Title: 40S ribosomal protein S5 (rps5.L) in Xenopus laevis [A0A1L8F8E2]

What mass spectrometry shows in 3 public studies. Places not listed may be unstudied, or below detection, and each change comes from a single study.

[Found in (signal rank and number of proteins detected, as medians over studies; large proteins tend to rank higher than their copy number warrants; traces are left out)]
oocytes — #160 of 5100 (1 study)
animal cap blastomeres — #420 of 740 (1 study)

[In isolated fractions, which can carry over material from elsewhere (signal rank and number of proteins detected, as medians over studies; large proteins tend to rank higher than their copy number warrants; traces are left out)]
egg extract, sucrose gradient fraction — #170 of 2000 (1 study)